Title: Protein content of the cortex of Asparagus officinalis storage roots (1 to 369 of 1846)

Asparagus officinalis keeps fleshy storage roots for its whole life and fills them mainly with fructans, chains of fructose built on sucrose. Storage roots from plants two months after sowing, in the fern growth phase, were frozen and cut into thin cross-sections. Coring tools of two sizes then separated an inner core (vasculature and inner cortex), a middle ring of cortex and an outer ring (epidermis, exodermis and outer cortex). This page covers the middle cortex ring, analysed by label-free LC-MS with proteins quantified by spectral counts.

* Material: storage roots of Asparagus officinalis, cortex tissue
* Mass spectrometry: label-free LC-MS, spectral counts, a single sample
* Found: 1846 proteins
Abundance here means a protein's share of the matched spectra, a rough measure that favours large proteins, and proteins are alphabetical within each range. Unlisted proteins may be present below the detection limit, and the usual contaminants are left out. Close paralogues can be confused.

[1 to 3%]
Gene or accession	Protein name
1150696703	protein synthesis inhibitor I-like
1150698841	fructose-bisphosphate aldolase 1, cytoplasmic
1150726455	enolase
1150733302	linoleate 9S-lipoxygenase 6-like

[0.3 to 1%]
Id	Description
1150669416	trans-resveratrol di-O-methyltransferase-like
1150669654	malate dehydrogenase
1150676793	heat shock protein 81-1-like
1150677714	luminal-binding protein 3-like
1150679999	eukaryotic initiation factor 4A-8
1150682544	tubulin beta-8 chain
1150686642	2,3-bisphosphoglycerate-independent phosphoglycerate mutase
1150689987	5-methyltetrahydropteroyltriglutamate--homocysteine methyltransferase 2
1150690630	tubulin alpha chain
1150691322	phosphoglycerate kinase, cytosolic
1150691709	elongation factor 2
1150696685	uncharacterized protein LOC109835714
1150696705	protein synthesis inhibitor I-like
1150698724	glyceraldehyde-3-phosphate dehydrogenase 2, cytosolic
1150698935	monodehydroascorbate reductase-like
1150701817	aconitate hydratase, cytoplasmic-like
1150707528	aldehyde dehydrogenase family 2 member B7, mitochondrial-like
1150709398	major latex allergen Hev b 5
1150710270	ubiquitin-NEDD8-like protein RUB1
1150712724	heat shock cognate 70 kDa protein 2
1150712736	clathrin heavy chain 1
1150713737	elongation factor 1-alpha
1150714836	uncharacterized protein LOC109843536
1150715674	5-methyltetrahydropteroyltriglutamate--homocysteine methyltransferase 2-like isoform X1
1150717561	trans-resveratrol di-O-methyltransferase-like
1150719005	phospholipase D alpha 1-like
1150719246	sucrose synthase 2
1150720164	ATP synthase subunit beta, mitochondrial, partial
1150724856	14-3-3-like protein GF14-E
1150724965	elongation factor 1-gamma 2-like
1150725079	chaperonin CPN60-2, mitochondrial
1150725461	UTP--glucose-1-phosphate uridylyltransferase
1150731133	pathogenesis-related protein 1
1150732618	actin-7
1150732907	linoleate 9S-lipoxygenase 6-like
1150734655	calreticulin-like
1150734941	myosin-2 heavy chain-like isoform X1
1150735065	probable linoleate 9S-lipoxygenase 5
1150742861	beta-glucosidase 24-like
1150743687	alcohol dehydrogenase 1-like
1150745108	calnexin homolog
1150745153	adenosylhomocysteinase-like
1150748096	endoplasmin homolog
1150748437	cell division cycle protein 48 homolog

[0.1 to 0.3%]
Id	Description
1150668743	chaperonin 60 subunit beta 2, chloroplastic
1150669461	dehydrin COR410-like
1150671288	leucine aminopeptidase 2, chloroplastic-like
1150672090	guanine nucleotide-binding protein subunit beta-like protein
1150672348	60S ribosomal protein L6-2-like
1150672824	cycloartenol synthase 2-like
1150672880	acetyl-CoA acetyltransferase, cytosolic 1-like
1150673361	scopoletin glucosyltransferase-like
1150674576	mitochondrial-processing peptidase subunit alpha-like
1150676410	cytosolic isocitrate dehydrogenase
1150676538	allene oxide cyclase, chloroplastic-like
1150676669	phosphoenolpyruvate carboxylase 2
1150676705	peroxiredoxin-2C-like
1150677426	60S ribosomal protein L18a
1150677581	60S ribosomal protein L12
1150678402	3-phosphoshikimate 1-carboxyvinyltransferase 2-like
1150678480	14-3-3-like protein D isoform X2
1150679093	peroxisomal fatty acid beta-oxidation multifunctional protein
1150679697	heat shock 70 kDa protein 15-like
1150679756	ATP synthase subunit d, mitochondrial-like
1150680555	uncharacterized protein LOC109828911
1150680829	formate dehydrogenase, mitochondrial
1150680937	fructose-bisphosphate aldolase 1, chloroplastic-like
1150682434	60S acidic ribosomal protein P0
1150682822	ras-related protein RABE1c-like
1150682830	histone H4-like
1150683030	ran-binding protein 1 homolog c-like
1150683891	protein disulfide-isomerase-like
1150683939	probable L-ascorbate peroxidase 6, chloroplastic
1150684287	pyruvate kinase 1, cytosolic
1150684453	glucose-6-phosphate 1-dehydrogenase, cytoplasmic isoform
1150684479	glyceraldehyde-3-phosphate dehydrogenase 3, cytosolic
1150684607	6-phosphogluconate dehydrogenase, decarboxylating 2, chloroplastic-like
1150684862	probable alpha-mannosidase At5g13980 isoform X1
1150686429	uncharacterized protein LOC109831487
1150686710	villin-2
1150687213	superoxide dismutase
1150687477	importin subunit alpha-2-like
1150689311	annexin D7-like
1150689366	probable ATP synthase 24 kDa subunit, mitochondrial
1150689996	dehydrin HIRD11-like
1150690219	GDP-mannose 3,5-epimerase 1-like
1150690275	60S ribosomal protein L4-1-like, partial
1150690481	coatomer subunit gamma-2
1150690489	glucose-6-phosphate isomerase, cytosolic
1150690950	NAD(P)H dehydrogenase (quinone) FQR1
1150692032	sucrose synthase 2-like
1150692073	alanine aminotransferase 2-like
1150692919	annexin D2-like
1150693015	14-3-3-like protein B isoform X1
1150693021	40S ribosomal protein S6 isoform X1
1150693384	40S ribosomal protein S19-like
1150693809	probable 2-oxoglutarate-dependent dioxygenase At5g05600
1150694023	succinate dehydrogenase [ubiquinone] flavoprotein subunit, mitochondrial
1150694305	sulfite reductase [ferredoxin], chloroplastic-like
1150694549	phospho-2-dehydro-3-deoxyheptonate aldolase 2, chloroplastic-like
1150695887	probable mitochondrial-processing peptidase subunit beta, mitochondrial, partial
1150696295	pyrophosphate--fructose 6-phosphate 1-phosphotransferase subunit beta-like
1150696488	V-type proton ATPase subunit C
1150696589	V-type proton ATPase catalytic subunit A-like
1150696591	betaine aldehyde dehydrogenase 1, chloroplastic-like
1150696701	uncharacterized protein LOC109835718
1150696891	40S ribosomal protein S3a-like
1150697666	protein disulfide isomerase-like 1-4
1150697775	adenosine kinase 2-like isoform X1
1150697781	phenylalanine ammonia-lyase-like
1150697923	succinate--CoA ligase
1150698221	3-ketoacyl-CoA thiolase 2, peroxisomal-like
1150698413	60S ribosomal protein L3-like isoform X1
1150699082	40S ribosomal protein S14-3
1150699286	endoplasmin homolog
1150699318	peptidyl-prolyl cis-trans isomerase-like
1150699563	probable phospholipid hydroperoxide glutathione peroxidase
1150699888	transketolase, chloroplastic
1150700017	2-oxoglutarate-dependent dioxygenase AOP2-like
1150700801	elongation factor Tu, mitochondrial-like
1150700831	alanine--tRNA ligase
1150701252	puromycin-sensitive aminopeptidase isoform X1
1150701581	70 kDa peptidyl-prolyl isomerase-like isoform X1
1150701999	L-ascorbate oxidase homolog
1150702360	guanosine nucleotide diphosphate dissociation inhibitor 1
1150704764	patellin-3-like
1150705744	probable 6-phosphogluconolactonase 4, chloroplastic
1150705754	cytochrome b5
1150706441	aspartate aminotransferase, cytoplasmic-like
1150706797	malate dehydrogenase, mitochondrial
1150707055	heat shock protein 81-1-like
1150708478	ATP-dependent 6-phosphofructokinase 6-like
1150708514	elongation factor 2-like
1150708610	uncharacterized protein LOC109840669
1150708667	peroxidase 72-like
1150709222	chaperone protein ClpB1-like
1150709410	ADP,ATP carrier protein 1, mitochondrial-like
1150709830	probable cinnamyl alcohol dehydrogenase
1150709853	D-3-phosphoglycerate dehydrogenase 1, chloroplastic isoform X2
1150709999	pyrophosphate-energized vacuolar membrane proton pump-like
1150710552	60S ribosomal protein L7-4-like isoform X2
1150710624	uncharacterized protein LOC109841390
1150710750	T-complex protein 1 subunit beta
1150712652	D-3-phosphoglycerate dehydrogenase 1, chloroplastic-like
1150712985	CBS domain-containing protein CBSX3, mitochondrial-like
1150713005	triosephosphate isomerase, cytosolic-like isoform X1
1150713080	ricin B-like lectin R40G3
1150713512	1-Cys peroxiredoxin PER1
1150714178	2-oxoglutarate dehydrogenase, mitochondrial-like
1150714554	uncharacterized protein LOC109843404
1150715534	ADP-ribosylation factor 1
1150715617	uncharacterized protein LOC109843887
1150716147	uncharacterized protein LOC109844154
1150716570	formate--tetrahydrofolate ligase
1150716984	peptidyl-prolyl cis-trans isomerase CYP19-4-like isoform X1
1150717102	mitochondrial dicarboxylate/tricarboxylate transporter DTC-like
1150718770	isoflavone reductase-like protein
1150719481	allene oxide synthase 2-like
1150720932	ferredoxin--nitrite reductase, chloroplastic, partial
1150721254	dnaJ protein homolog
1150721328	GTP-binding nuclear protein Ran-2-like
1150721529	trans-cinnamate 4-monooxygenase-like
1150721847	uncharacterized protein LOC109846732
1150722056	3-oxoacyl-[acyl-carrier-protein] synthase I, chloroplastic, partial
1150722170	uncharacterized protein LOC109846926
1150722646	superoxide dismutase
1150722968	catalase isozyme A-like
1150723500	40S ribosomal protein S4-3
1150724087	elongation factor 1-alpha-like
1150724301	ATPase 11, plasma membrane-type
1150724326	uncharacterized protein YFR016C-like
1150724574	40S ribosomal protein S8
1150724640	ATP-citrate synthase beta chain protein 1
1150724850	GDP-mannose 3,5-epimerase 1
1150724998	60S ribosomal protein L8-like
1150725342	S-adenosylmethionine synthase 1-like
1150725445	probable L-ascorbate peroxidase 4
1150725684	glutathione reductase, cytosolic-like
1150725692	dihydroxy-acid dehydratase, chloroplastic
1150725807	40S ribosomal protein S3-3-like
1150725869	dihydrolipoyl dehydrogenase, mitochondrial isoform X2
1150726043	luminal-binding protein 2
1150726274	3-ketoacyl-CoA thiolase 2, peroxisomal-like
1150727233	histone H2B.11-like
1150727742	coatomer subunit alpha-1-like
1150727868	glutamine synthetase, chloroplastic
1150727937	universal stress protein PHOS32
1150728218	clathrin light chain 2-like
1150729565	L-ascorbate peroxidase, cytosolic
1150729686	ricin B-like lectin R40C1
1150730666	ruBisCO large subunit-binding protein subunit alpha-like
1150731642	ubiquitin carboxyl-terminal hydrolase 12-like
1150731916	pathogenesis-related protein 1-like
1150732172	6(G)-fructosyltransferase-like
1150732196	heat shock 70 kDa protein, mitochondrial
1150732307	cyclase-associated protein 1-like
1150732349	glutamine synthetase cytosolic isozyme 1
1150732388	L-ascorbate peroxidase 2, cytosolic
1150732595	aminopeptidase M1-like
1150732773	T-complex protein 1 subunit theta
1150732840	phosphoglucomutase, cytoplasmic 1-like
1150732887	V-type proton ATPase subunit B 1-like
1150732927	lactoylglutathione lyase-like
1150733449	60S ribosomal protein L9-like
1150733650	elongation factor 1-delta 1-like
1150734001	2,3-bisphosphoglycerate-independent phosphoglycerate mutase-like
1150734134	monodehydroascorbate reductase 5, mitochondrial isoform X1
1150734773	methylenetetrahydrofolate reductase 1-like
1150735233	tricetin 3',4',5'-O-trimethyltransferase-like
1150735249	UDP-glucuronic acid decarboxylase 6
1150735494	sucrose synthase 2-like
1150735630	60S ribosomal protein L19-3
1150736248	heat shock protein 83
1150736326	26S protease regulatory subunit 8 homolog A
1150736874	subtilisin-like protease SBT1.7 isoform X1
1150736957	biotin carboxylase 1, chloroplastic
1150737082	heat shock cognate 70 kDa protein 2-like
1150738118	cysteine synthase-like
1150739418	nodulin-related protein 1-like
1150739911	probable 2-oxoglutarate-dependent dioxygenase AOP1
1150742273	pyruvate dehydrogenase E1 component subunit alpha-1, mitochondrial-like
1150742817	serine hydroxymethyltransferase 4-like
1150743038	protein disulfide-isomerase-like
1150743087	glyceraldehyde-3-phosphate dehydrogenase 3, cytosolic-like isoform X1
1150745106	ribonuclease TUDOR 2-like
1150746072	selenium-binding protein 1-like
1150746204	catalase isozyme 1
1150746529	60S ribosomal protein L5-like
1150746636	hsp70-Hsp90 organizing protein 2-like
1150746757	trans-resveratrol di-O-methyltransferase-like isoform X1
1150747233	60S ribosomal protein L21-2-like
1150747293	6-phosphogluconate dehydrogenase, decarboxylating 3-like
1150747304	fructokinase-1-like
1150747822	primary amine oxidase-like
1150749462	cytosolic sulfotransferase 17-like
1150749858	40S ribosomal protein S5-like

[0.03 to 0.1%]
Id	Name
1150670012	anthranilate synthase alpha subunit 1, chloroplastic-like, partial
1150670248	probable calcium-binding protein CML7
1150670502	probable 60S ribosomal protein L14
1150670611	40S ribosomal protein S17-like
1150670745	CBS domain-containing protein CBSX3, mitochondrial
1150672176	V-type proton ATPase subunit G 1-like
1150672220	T-complex protein 1 subunit gamma
1150672290	enoyl-[acyl-carrier-protein] reductase
1150672504	eukaryotic translation initiation factor 5A-2-like
1150672820	aspartate--tRNA ligase 2, cytoplasmic-like
1150675804	26S proteasome regulatory subunit 4 homolog A-like
1150676049	pyrophosphate--fructose 6-phosphate 1-phosphotransferase subunit alpha-like isoform X1
1150676665	14-3-3 protein 9-like isoform X1
1150677926	60S ribosomal protein L23A
1150678394	dihydrolipoyl dehydrogenase 2, chloroplastic-like
1150678410	40S ribosomal protein S13
1150678707	trifunctional UDP-glucose 4,6-dehydratase/UDP-4-keto-6-deoxy-D-glucose 3,5-epimerase/UDP-4-keto-L-rhamnose-reductase RHM1
1150678928	uncharacterized protein LOC109824239
1150679951	nucleosome assembly protein 1
1150681690	60S ribosomal protein L26-2-like
1150683419	flavonoid 3',5'-methyltransferase-like
1150683635	ras-related protein RABA2a-like
1150683794	prohibitin-1, mitochondrial-like
1150683835	alcohol dehydrogenase 1
1150684515	probable aspartyl aminopeptidase
1150684778	omega-hydroxypalmitate O-feruloyl transferase-like
1150684805	dihydrolipoyllysine-residue succinyltransferase component of 2-oxoglutarate dehydrogenase complex 1, mitochondrial-like
1150685106	farnesyl pyrophosphate synthase 1-like
1150686119	alpha-L-arabinofuranosidase 1-like isoform X1
1150686433	glycine--tRNA ligase, mitochondrial 1
1150686911	40S ribosomal protein S15a
1150687511	protein disulfide isomerase-like 2-2
1150688856	26S protease regulatory subunit 7A
1150688889	40S ribosomal protein S9-2
1150689818	methyl-CpG-binding domain-containing protein 11-like isoform X1
1150691324	phosphoglycerate kinase, chloroplastic
1150692411	14-3-3-like protein
1150692797	crocetin glucosyltransferase, chloroplastic-like
1150694291	60S ribosomal protein L13a-4
1150694863	universal stress protein PHOS32-like
1150695932	1,2-dihydroxy-3-keto-5-methylthiopentene dioxygenase 2-like
1150696492	mitochondrial outer membrane protein porin 1-like
1150697640	phosphoenolpyruvate carboxykinase (ATP)
1150698726	stromal 70 kDa heat shock-related protein, chloroplastic-like
1150698939	60S acidic ribosomal protein P2A-like
1150699131	2-Cys peroxiredoxin BAS1, chloroplastic-like
1150699368	remorin-like
1150699434	ruBisCO large subunit-binding protein subunit beta, chloroplastic
1150699438	eukaryotic translation initiation factor 3 subunit A-like
1150699510	acyl-CoA-binding protein
1150700399	tripeptidyl-peptidase 2
1150700427	S-norcoclaurine synthase 2-like
1150700483	sulfite oxidase
1150700865	delta(24)-sterol reductase-like
1150705496	uncharacterized protein LOC109839475
1150706734	dynamin-related protein 5A
1150706877	IAA-amino acid hydrolase ILR1-like 1
1150707608	succinate--CoA ligase
1150708418	NADP-dependent malic enzyme isoform X1
1150708871	long chain acyl-CoA synthetase 4-like
1150709051	ubiquitin carboxyl-terminal hydrolase 7-like
1150709803	cytochrome c1-2, heme protein, mitochondrial isoform X1
1150710465	NADPH--cytochrome P450 reductase-like
1150710575	uncharacterized protein LOC109841376
1150712751	hydroxyacylglutathione hydrolase cytoplasmic
1150712999	ERBB-3 BINDING PROTEIN 1-like
1150713416	elongation factor 1-beta-like
1150713849	subtilisin-like protease SBT1.2
1150713943	heat shock cognate 70 kDa protein 2-like
1150713946	60S ribosomal protein L35-like
1150714906	pyruvate decarboxylase 2-like
1150715281	cysteine proteinase inhibitor 12-like isoform X1
1150715672	5-methyltetrahydropteroyltriglutamate--homocysteine methyltransferase 2-like isoform X3
1150716701	nascent polypeptide-associated complex subunit alpha-like protein 1
1150716707	probable phosphoglucomutase, cytoplasmic 1
1150716765	protein ECERIFERUM 26-like
1150717250	14-3-3-like protein
1150717654	succinate-semialdehyde dehydrogenase, mitochondrial
1150718092	NADH-cytochrome b5 reductase-like protein
1150718355	40S ribosomal protein S7
1150718397	aldehyde dehydrogenase family 7 member A1
1150718949	glutamate decarboxylase 1-like
1150718989	gamma-aminobutyrate transaminase 1, mitochondrial-like
1150719437	eukaryotic peptide chain release factor GTP-binding subunit ERF3A isoform X1
1150721196	(-)-alpha-terpineol synthase-like isoform X1
1150721581	RAN GTPase-activating protein 1
1150723248	20 kDa chaperonin, chloroplastic-like
1150724498	xylose isomerase-like
1150724963	elongation factor 1-gamma 2-like
1150725204	phosphatidylglycerol/phosphatidylinositol transfer protein-like
1150725279	40S ribosomal protein S15
1150725541	GTP-binding protein SAR1A-like isoform X2
1150726435	60S ribosomal protein L10a
1150726607	UDP-glucose 6-dehydrogenase 4-like
1150726654	uncharacterized protein LOC109848860
1150727243	glutathione S-transferase DHAR2-like
1150727491	40S ribosomal protein Sa-2-like
1150727702	NADH--cytochrome b5 reductase 1 isoform X1
1150728663	nodal modulator 3
1150728673	sucrose synthase 4
1150729147	pyruvate kinase, cytosolic isozyme
1150730870	protein transport protein SEC31 homolog B
1150731547	glutamate--cysteine ligase, chloroplastic
1150731968	acetyl-CoA carboxylase 1-like
1150732552	dihydrolipoyllysine-residue acetyltransferase component 2 of pyruvate dehydrogenase complex, mitochondrial-like
1150733465	UDP-arabinopyranose mutase 3
1150733828	6(G)-fructosyltransferase-like
1150733981	serine hydroxymethyltransferase, mitochondrial
1150734246	probable protein disulfide-isomerase A6
1150734274	ubiquitin-activating enzyme E1 1-like
1150735433	40S ribosomal protein S11
1150735648	late embryogenesis abundant protein 1-like
1150736100	probable carboxylesterase 2
1150736159	caffeic acid 3-O-methyltransferase-like
1150736560	bifunctional protein FolD 2
1150736851	10 kDa chaperonin, mitochondrial-like
1150738761	NADH dehydrogenase [ubiquinone] iron-sulfur protein 1, mitochondrial
1150739877	glycine dehydrogenase (decarboxylating), mitochondrial
1150740680	ATP-citrate synthase alpha chain protein 2
1150741027	annexin-like protein RJ4
1150744006	40S ribosomal protein S10-1-like
1150744316	cytochrome b5-like
1150744702	copper transport protein ATX1-like isoform X1
1150746308	fructose-bisphosphate aldolase 1, cytoplasmic-like
1150746518	ankyrin repeat domain-containing protein 2A-like
1150747081	pyruvate kinase, cytosolic isozyme-like
1150748044	dihydrolipoyllysine-residue succinyltransferase component of 2-oxoglutarate dehydrogenase complex 1, mitochondrial-like
1150749275	mitochondrial phosphate carrier protein 3, mitochondrial
1150750720	glyceraldehyde-3-phosphate dehydrogenase 2, cytosolic-like

Glycolytic enzymes rank near the top, including enolase, fructose-bisphosphate aldolase, glyceraldehyde-3-phosphate dehydrogenase and phosphoglycerate kinase, together with methionine-cycle enzymes and several linoleate 9S-lipoxygenases. Sucrose synthase and UTP–glucose-1-phosphate uridylyltransferase, which handle sucrose and sugar nucleotides, are also prominent, consistent with a carbohydrate-storing tissue. Values are each protein's share of the sample's total spectral counts, not absolute amounts. Spectral counting tends to favour large proteins, and the tissue boundaries set by punching frozen sections are approximate.